## Homo sapiens DZANK1, Double zinc ribbon and ankyrin repeat-containing protein 1

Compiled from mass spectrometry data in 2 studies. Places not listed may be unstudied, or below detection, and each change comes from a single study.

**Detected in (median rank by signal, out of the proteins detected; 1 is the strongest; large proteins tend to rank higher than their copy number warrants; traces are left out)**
- nasal epithelium ALI culture; rank 2400 of 4300 (1 study)
- nasal epithelium ALI culture (Homo sapiens with Severe acute respiratory syndrome coronavirus 2); rank 2400 of 4300 (1 study)

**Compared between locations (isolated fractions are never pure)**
- FOXJ1-positive vs FOXJ1-negative epithelium — laser-microdissected epithelial cells from human fallopian tube lesions and high-grade serous carcinoma — 2.3× higher (n=25)